# HNRNPA0 Heterogeneous nuclear ribonucleoprotein A0, Canis lupus

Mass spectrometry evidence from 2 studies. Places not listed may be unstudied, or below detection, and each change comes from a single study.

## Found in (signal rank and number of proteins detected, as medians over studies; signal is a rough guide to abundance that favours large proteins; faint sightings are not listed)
* endothelial colony-forming cells | #1600 of 7200 (1 study)

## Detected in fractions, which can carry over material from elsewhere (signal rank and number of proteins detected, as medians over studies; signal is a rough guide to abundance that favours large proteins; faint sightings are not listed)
* duodenum, mucus | #480 of 3300 (1 study)
* jejunum, mucus | #680 of 3500 (1 study)
* proximal colon, mucus | #700 of 3200 (1 study)
* ileum, mucus | #720 of 3100 (1 study)
* cecum, mucus | #700 of 2700 (1 study)